# myosin-10 (XP_020923522.1), Sus scrofa

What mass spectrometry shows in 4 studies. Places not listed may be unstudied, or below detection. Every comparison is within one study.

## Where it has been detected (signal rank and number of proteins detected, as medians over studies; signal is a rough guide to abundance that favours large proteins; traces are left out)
- maxillary alveolar bone: rank 110 of 430 (1 study)
- mandibular alveolar bone: rank 120 of 400 (1 study)
- muscle satellite cells: rank 340 of 2700 (1 study)
- skeletal muscle (thigh): rank 430 of 1700 (1 study)
- skeletal muscle: rank 480 of 1800 (2 studies, 430 to 530)
- heart: rank 520 of 1700 (1 study)
- skeletal muscle (upper arm): rank 510 of 1600 (1 study)

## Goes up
- skeletal muscle of domestic pigs; DMD exon 52 deletion vs wild type, younger than 1 week: 2.3× (n=4)